## Folate species in mouse erythroleukemia (MEL) cells grown in folate-replete medium

Mouse erythroleukemia (MEL) cells are a virus-transformed erythroid progenitor line that can be pushed toward red-cell differentiation. These cells were kept for eight days in RPMI containing a high level of folic acid (2,000 nM) and then profiled with a targeted method for the main folate forms. Folic acid is reduced inside cells to tetrahydrofolate (THF), which carries one-carbon units as methylene, methyl or formyl groups for making purines, thymidylate and methionine. Before measurement, polyglutamate tails were removed enzymatically, so each value covers all glutamate-chain forms of that folate.

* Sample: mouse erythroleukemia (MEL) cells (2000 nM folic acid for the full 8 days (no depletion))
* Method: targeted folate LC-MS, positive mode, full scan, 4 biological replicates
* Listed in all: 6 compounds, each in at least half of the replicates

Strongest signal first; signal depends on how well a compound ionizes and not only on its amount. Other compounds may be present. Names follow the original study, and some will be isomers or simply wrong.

* 5,10-Methylenetetrahydrofolic acid
* 5-Methyltetrahydrofolate
* Tetrahydrofolic acid
* Folic acid
* 5-Formyltetrahydrofolic acid
* 10-Formyltetrahydrofolic acid

Peak areas of different folate species depend on how well each ionizes, so the ordering is only a rough guide to relative pool sizes.